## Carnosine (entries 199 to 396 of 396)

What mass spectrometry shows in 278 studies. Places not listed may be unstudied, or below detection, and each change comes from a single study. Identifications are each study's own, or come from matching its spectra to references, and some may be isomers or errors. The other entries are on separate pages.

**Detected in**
- pons (Mus musculus)	1 study
- thalamus (Mus musculus)	1 study
- basal ganglia (Mus musculus)	1 study
- CD4+ T cells (Mus musculus)	1 study
- red blood cells (Mus musculus)	1 study
- duodenum (Mus musculus)	1 study
- colon (Mus musculus)	1 study
- skeletal muscle (tibialis anterior) (Mus musculus)	1 study
- skeletal muscle (upper arm) (Mus musculus)	1 study
- intestinal epithelial cells (Mus musculus)	1 study
- Fh1fl/fl cells (Mus musculus)	1 study
- Fh1-/- cells (Mus musculus)	1 study
- kidney epithelial cells (Mus musculus)	1 study
- mesenchymal stem cells (Mus musculus)	1 study
- spleen B cells (Mus musculus)	1 study
- blood CD8+ T cells (Mus musculus)	1 study
- spleen and lymph node CD8+ T cells (Mus musculus)	1 study
- cecal contents (Mus musculus with Eggerthella lenta)	1 study
- large intestine contents (Mus musculus)	1 study
- large intestine contents (Mus musculus with Eggerthella lenta)	1 study
- small intestine contents (Mus musculus)	1 study
- small intestine contents (Mus musculus with Eggerthella lenta)	1 study
- choroid plexus (Mus musculus)	1 study
- cultured kidney cells (Mus musculus)	1 study
- HY19636 cells (Mus musculus)	1 study
- small intestine (Mus musculus)	1 study
- colon mucosa (Mus musculus)	1 study
- extraocular muscle (Mus musculus)	1 study
- quadriceps muscle (Mus musculus)	1 study
- white adipose tissue (Mus musculus)	1 study
- amygdala (Mus musculus)	1 study
- bone marrow-derived macrophages (Mus musculus with Escherichia coli)	1 study
- Pfa1 cells (Mus musculus)	1 study
- cerebral cortex (Mus musculus)	1 study
- extensor digitorum longus muscle (Mus musculus)	1 study
- soleus muscle (Mus musculus)	1 study
- lung tumor-derived cell lines (Mus musculus)	1 study
- MPNST cell lines (Mus musculus)	1 study
- 3T3-L1 cells (Mus musculus)	1 study
- HY15549 cells (Mus musculus)	1 study
- astrocytes (Mus musculus)	1 study
- small cell lung cancer cells (Mus musculus)	1 study
- splenic Tfh cells (Mus musculus)	1 study
- skeletal muscle (Oryctolagus cuniculus)	1 study
- cecum (Rattus norvegicus)	1 study
- gastrocnemius muscle (Rattus norvegicus)	1 study
- heart (Rattus norvegicus)	1 study
- lung (Rattus norvegicus)	1 study
- brown adipose tissue (Rattus norvegicus)	1 study
- cortex (Rattus norvegicus)	1 study
- adrenal gland (Rattus norvegicus)	1 study
- colon (Rattus norvegicus)	1 study
- white adipose tissue (Rattus norvegicus)	1 study
- vena cava (Rattus norvegicus)	1 study
- cerebrospinal fluid (Rattus norvegicus)	1 study
- INS-1 832/13 cells (Rattus norvegicus)	1 study
- pelvic floor muscle (Rattus sp.)	1 study
- adult female worms (Schistosoma mansoni)	1 study
- blood plasma (Sorex araneus)	1 study
- pork muscle (Sus scrofa)	1 study
- skeletal muscle (Sus scrofa)	1 study
- cultured cells (Trypanosoma brucei brucei)	1 study
- cultured cells (Veillonella parvula)	1 study
- tadpole (Xenopus tropicalis)	1 study
- tail (Xenopus tropicalis)	1 study
- whole tadpole (Xenopus tropicalis)	1 study
- small intestine contents (microbial community with Mus musculus)	1 study
- cecal contents (microbial community with Mus musculus)	1 study
- salami (food fermentation metagenome)	1 study
- cooked minced meat (food metagenome)	1 study
- baby food (food metagenome)	1 study
- prepared food (food metagenome)	1 study
- pork stew (food metagenome)	1 study
- cooked pork (food metagenome)	1 study
- food (various food source organisms)	1 study

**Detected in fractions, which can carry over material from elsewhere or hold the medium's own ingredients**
- cultured cells, culture medium (Acutalibacter muris)	1 study
- cultured cells, culture medium (Akkermansia muciniphila)	1 study
- cultured cells, culture medium (Bacteroides caecimuris)	1 study
- cultured cells, culture medium (Bifidobacterium animalis)	1 study
- cultured cells, culture medium (Blautia coccoides)	1 study
- cultured cells, culture medium (Clostridium innocuum)	1 study
- cultured cells, culture medium (Enterocloster clostridioformis)	1 study
- cultured cells, culture medium (Enterococcus faecalis)	1 study
- cultured cells, culture medium (Flavonifractor plautii)	1 study
- endometrial mesenchymal stem cells, culture medium (Homo sapiens)	1 study
- HT-29 cells, culture medium (Homo sapiens)	1 study
- Caco-2 cells, culture medium (Homo sapiens)	1 study
- culture medium (Homo sapiens)	1 study
- CAR-T cells, culture medium (Homo sapiens)	1 study
- lymphoblastoid cell lines, culture medium (Homo sapiens)	1 study
- cultured cells, culture medium (Limosilactobacillus reuteri)	1 study
- cultured cells, culture medium (Muribaculum intestinale)	1 study
- heart interstitial fluid, interstitial fluid (Mus musculus)	1 study
- kidney interstitial fluid, interstitial fluid (Mus musculus)	1 study
- lung interstitial fluid, interstitial fluid (Mus musculus)	1 study
- mesenchymal stem cells, cytosol (Mus musculus)	1 study
- mesenchymal stem cells, mitochondria (Mus musculus)	1 study
- culture medium (Mus musculus)	1 study
- HEC-1-A cells, culture medium (Streptococcus pyogenes with Homo sapiens)	1 study
- cultured cells, culture medium (Turicimonas muris)	1 study
- cultured cells, culture medium (Veillonella parvula)	1 study
- reactor water, culture medium (microbial community)	1 study

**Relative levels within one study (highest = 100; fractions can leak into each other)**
- Mus musculus: olfactory bulb 100, medulla 14, basal ganglia 13, pons 11, down to hippocampus 8
- Mus musculus: olfactory bulb 100, basal ganglia 10, medulla 10, pons 9, down to hippocampus 6
- Mus musculus: kidney 100, heart 70, lung 20, liver 4
- Mus musculus: heart interstitial fluid interstitial fluid 100, kidney interstitial fluid interstitial fluid 93, lung interstitial fluid interstitial fluid 38, liver interstitial fluid interstitial fluid 7

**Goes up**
- immediately after 90-minute run vs before run — plasma of young adult volunteers — 1.6-fold (n=19)
- mdx vs wild type, both without stress — blood plasma of adult male C57BL/10 wild-type and mdx mice — 8.5-fold (n=8)
- mdx vs wild type, both after scruff stress — blood plasma of adult male C57BL/10 wild-type and mdx mice — 30-fold (n=8)
- scruff stress vs no stress in mdx — blood plasma of adult male C57BL/10 wild-type and mdx mice — 3-fold (n=8)
- 15% frankfurter diet vs chow control — serum of female Apc Min/+ mice — 2.1-fold (n=9)
- fasted vs fed in TgL mice after tamoxifen — serum of adult mice — 2.2-fold (n=4)
- JX06 vs no JX06, both LPS-primed and ATP-stimulated — bone marrow-derived macrophages from mice, cultured with L929-conditioned medium — 1.6-fold (n=4)
- streptomycin treatment vs untreated — cecal contents of adult C57BL/6 mice — 4.1-fold (n=4)
- five-member bacterial community vs germ-free — cecal contents of adult male Swiss Webster mice — 1.6-fold (n=9)
- six-member bacterial community vs germ-free — cecal contents of adult male Swiss Webster mice — 2-fold (n=9)
- 16 weeks vs 3 weeks old — cerebellum of male and female C57BL/6NCrl mice — 2-fold (n=16)
- Fh1 knockout vs Fh1fl/fl, both with non-targeting siRNA — mouse Fh1-/- kidney-derived cell clones CL1 and CL19 vs mouse Fh1fl/fl kidney-derived cells — 2.2-fold (n=5)
- young (5-6 months) vs old (26 months), both untreated — hearts of 5-6-month-old C57BL/6 mice vs hearts of 26-month-old C57BL/6 mice — 2-fold (n=10)
- 10 Gy irradiation vs no irradiation, both iron-infused — heart of adult mice — 1.5-fold (n=5)
- 11 Gy irradiation vs no irradiation, both iron-infused — heart of adult mice — 1.6-fold (n=5)
- CHCHD10 S55L mutant vs wild type at 225 days — heart tissue of mice — 3.6-fold (n=5)
- LPS (1 mg/kg, 18 h) vs sham control — hearts of aged (24-month-old) male C57BL/6J mice — 1.5-fold (n=5)
- LPS (3 mg/kg, 18 h) vs sham control — hearts of young adult (10-week-old) male C57BL/6J mice — 2-fold (n=6)
- CHCHD10 S59L/+ knock-in vs wild type — heart of symptomatic mice — 5.7-fold (n=12)
- nicotine plus oral contraceptives vs nicotine alone — hippocampus of adult female Sprague-Dawley rats — 1.5-fold (n=8)
- BAY 2402234 vs DMSO, in IDH1 R132H cells — human HOG oligodendroglioma cells expressing IDH1 R132H — 1.6-fold (n=8)
- SNAT2 knockout (no doxycycline) vs SNAT2 re-expressed (doxycycline) — mouse HY15549 iSNAT2 KPC pancreatic cancer cells (endogenous Slc38a2 deleted, dox-inducible human SLC38A2) — 3.8-fold (n=5)
- Dars2 knockout vs control, both Dars2 fl/fl mice given tamoxifen — intestinal epithelial cells from the proximal small intestine of adult Dars2 fl/fl mice — 14-fold (n=8)
- CID661578 (10 µM, 24 h) vs DMSO — whole 5 dpf zebrafish larvae (pools of 10) — 2.1-fold (n=6)
- ischemic cardiomyopathy vs donor, males — left ventricular myocardium of human hearts — 2.4-fold (n=7)
- dilated cardiomyopathy vs donor, males — left ventricular myocardium of human hearts — 1.7-fold (n=7)
- iron dextran infusion vs saline infusion, without irradiation — liver of adult mice — 2.1-fold (n=4)
- high-fat diet with 1.5% BHA vs high-fat diet alone — liver of adult male and female C57BL/6J mice — 1.7-fold (n=14)
- hSPAR overexpression vs empty vector — human MDA-MB-231 breast cancer cells — 2.5-fold (n=3)
- hSPAR-C overexpression vs empty vector — human MDA-MB-231 breast cancer cells — 2.7-fold (n=3)
- SC144 vs vehicle, both in monocrotaline rats — right ventricular free wall of adult male rats — 2.2-fold (n=10)
- ASCL1-high neuroendocrine floaters vs ASCL1-low non-neuroendocrine stickers — small cell lung cancer cells derived from Rb1/Trp53 floxed (RP) mouse tumours — 4.3-fold (n=10)
- Berkeley sickle cell disease model vs wild type — spleen of aged C57BL/6 mice — 1.7-fold (n=8)

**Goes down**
- MDI differentiation day 4 vs undifferentiated — mouse 3T3-L1 cells — 1.6-fold (n=3)
- MDI differentiation day 8 vs undifferentiated — mouse 3T3-L1 cells — 1.6-fold (n=3)
- day 7 of differentiation vs day 0, control siRNA — mouse 3T3-L1 cells — 1.9-fold (n=3)
- ascorbate vs no ascorbate (24 h) — unpaired adult female Schistosoma mansoni worms cultured in vitro — 1.9-fold (n=5)
- aged vs young — blood plasma of C57BL/6 mice — 2-fold (n=5)
- db/db diabetic vs db/m control, both at night (ZT17) — EDTA blood plasma of 10-month-old male db/db mice vs EDTA blood plasma of 10-month-old male db/m mice — 2.2-fold (n=3)
- melioidosis vs Escherichia coli infection — blood plasma of adult patients hospitalized with suspected infection and control participants — 2.4-fold (n=22)
- diabetic vs healthy, both fasted — serum of pet dogs — 1.8-fold (n=9)
- metronidazole vs untreated — serum of C57BL/6J mice bearing orthotopic PDAC tumors — 1.7-fold (n=5)
- TgLC vs TgL mice after tamoxifen, both fasted — serum of adult mice — 2-fold (n=4)
- severe COVID-19 vs SARS-CoV-2 negative — serum of patients tested for SARS-CoV-2 — 2.1-fold (n=15)
- LPS priming and ATP stimulation vs untreated — bone marrow-derived macrophages from mice, cultured with L929-conditioned medium — 4.3-fold (n=4)
- 30 h after C. difficile challenge vs before challenge — cecal content of cefoperazone-treated adult C57BL/6 mice — 2.4-fold (n=7)
- fiber-rich vs fiber-free diet, both germ-free — cecal contents of germ-free BALB/c mice — 1.8-fold (n=4)
- MIPS15 (1 µM, 5 h) vs DMSO — cultured bloodstream-form Trypanosoma brucei brucei strain 427 cells — 1.5-fold (n=4)
- Limosilactobacillus reuteri culture vs uninoculated medium — culture supernatant of Lactobacillus reuteri grown anaerobically in modified BHI broth vs uninoculated modified BHI broth processed like culture supernatants — 1.7-fold (n=4)
- Muribaculum intestinale culture vs uninoculated medium — culture supernatant of Muribaculum intestinale grown anaerobically in modified BHI broth vs uninoculated modified BHI broth processed like culture supernatants — 1.6-fold (n=4)
- Flavonifractor plautii culture vs uninoculated medium — culture supernatant of Flavonifractor plautii grown anaerobically in modified BHI broth vs uninoculated modified BHI broth processed like culture supernatants — 5.1-fold (n=4)
- Enterocloster clostridioformis culture vs uninoculated medium — culture supernatant of Enterocloster clostridioformis grown anaerobically in modified BHI broth vs uninoculated modified BHI broth processed like culture supernatants — 3.7-fold (n=4)
- Blautia coccoides culture vs uninoculated medium — culture supernatant of Blautia coccoides grown anaerobically in modified BHI broth vs uninoculated modified BHI broth processed like culture supernatants — 1.9-fold (n=4)
- 48 h vs 6 h of growth in CHG-R medium — anaerobic liquid cultures of Eggerthella lenta (cells and medium) — 1.8-fold (n=3)
- early stage ESCC tumour vs normal tissue — esophageal mucosa tissue from people with or without esophageal squamous cell carcinoma — 1.5-fold (n=16)
- Bacteroides acidifaciens colonization vs germ-free — feces of germ-free C57BL/6 mice — 4-fold (n=4)
- Escherichia coli colonization vs germ-free — feces of germ-free C57BL/6 mice — 1.8-fold (n=3)
- week 4 vs week 1 after diagnosis — stool of people with primary Clostridioides difficile infection — 3.2-fold (n=36)
- Altered Schaedler flora colonization vs germ-free — feces of adult male C57BL/6 mice — 2.4-fold (n=6)
- muscle insulin receptor knockout vs control, both saline-treated — gastrocnemius muscle of mice — 1.8-fold (n=5)
- muscle insulin receptor and IGF-1 receptor double knockout vs control, both saline-treated — gastrocnemius muscle of mice — 4.6-fold (n=6)
- FoxO1 transgenic vs wild type — gastrocnemius muscle of 11-week-old male C57BL/6J mice — 2.2-fold (n=4)
- FoxO1,3,4 muscle knockout vs FoxO1,3,4flox/flox, both not immobilized — gastrocnemius muscle of 4-month-old male muscle-specific FoxO1,3,4 triple-knockout mice vs gastrocnemius muscle of 4-month-old male FoxO1,3,4flox/flox mice — 2.6-fold (n=4)
- MGB32 (24 h) vs untreated — human HCT-116 colorectal cancer cells — 1.7-fold (n=4)
- R403Q-MHC mutant vs control — hearts of mice injected with saline — 3.5-fold (n=8)
- transverse aortic constriction vs sham surgery, both on vehicle — heart tissue of mice — 8.7-fold (n=4)
- Fasnall (6 h) vs control — heart of adult female NSG mice — 2.9-fold (n=3)
- olaparib-resistant (T320) vs drug-naive parental, both off drug — human Kuramochi ovarian cancer cells adapted to 320 uM olaparib vs human Kuramochi ovarian cancer cells, drug-naive parental — 3.4-fold (n=3)
- day 21 vs day 7 after birth — liver of C57BL/6 mice — 4.8-fold (n=5)
- day 28 vs day 7 after birth — liver of C57BL/6 mice — 6.7-fold (n=5)
- 4T1 breast cancer (14 days) vs sham, in wild type — liver of adult female BALB/c mice — 2.2-fold (n=5)
- intermittent fasting vs ad libitum feeding, in wild-type mice — liver of adult mice — 2.2-fold (n=4)
- high-fat diet vs normal chow diet — liver of adult male and female C57BL/6J mice — 1.6-fold (n=39)
- hypoxia vs normoxia — bone marrow mesenchymal stem cells from mouse, commercially obtained, cultured — 1.5-fold (n=4)
- hypoxia vs normoxia — cytosolic fraction of mouse bone marrow mesenchymal stem cells, cultured — 2.7-fold (n=4)
- monocrotaline with vehicle vs control — right ventricular free wall of adult male rats — 2.4-fold (n=10)
- muscle insulin receptor and IGF-1 receptor double knockout vs control — skeletal muscle of mice — 2.9-fold (n=6)
- muscle quintuple knockout (IR, IGF1R, FoxO1/3/4) vs control — skeletal muscle of mice — 2.5-fold (n=6)
- streptozotocin vs control — skeletal muscle of mice — 1.8-fold (n=6)
- 7 Gy irradiation vs not irradiated, both iron-infused — spleen of mice — 1.8-fold (n=5)
- 9 Gy irradiation vs not irradiated, both iron-infused — spleen of mice — 1.9-fold (n=5)
- conventional microbiota vs germ-free — urine of adult male Swiss Webster mice — 1.5-fold (n=3)
- last week before death vs more than 12 weeks before death — urine of patients with lung cancer — 1.7-fold (n=26)
- human IMPDH2 S160del overexpression vs uninjected — whole stage 41 Xenopus tropicalis tadpoles — 1.9-fold (n=5)
- human IMPDH2 S160del vs wild-type human IMPDH2 overexpression — whole stage 41 Xenopus tropicalis tadpoles — 1.7-fold (n=5)

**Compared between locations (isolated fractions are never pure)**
- galea vs brain, day 3 post-infection — Mus musculus tissue homogenate supernatant — 2.8-fold lower (n=5)
- kidney vs liver — Mus musculus — 22-fold higher (n=3)
- liver vs heart — Mus musculus — 20-fold lower (n=8)
- liver vs heart interstitial fluid — Mus musculus interstitial fluid — 19-fold lower (n=8)
- lung vs heart — Mus musculus — 3.4-fold lower (n=7)
- lung vs heart interstitial fluid — Mus musculus interstitial fluid — 2.2-fold lower (n=8)
- olfactory bulb vs cerebral cortex — brain regions of 92-week-old wild-type C57BL/6N mice — 9.9-fold higher (n=15)